Title: TG 12:0_15:0_16:0

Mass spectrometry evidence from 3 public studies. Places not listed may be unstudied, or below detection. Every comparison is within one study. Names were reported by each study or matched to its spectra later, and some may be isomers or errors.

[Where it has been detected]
  blood (Homo sapiens)	1 study
  white adipose tissue (Homo sapiens)	1 study
  adrenal gland (Mus musculus)	1 study
  skeletal muscle (Mus musculus)	1 study
  white adipose tissue (Mus musculus)	1 study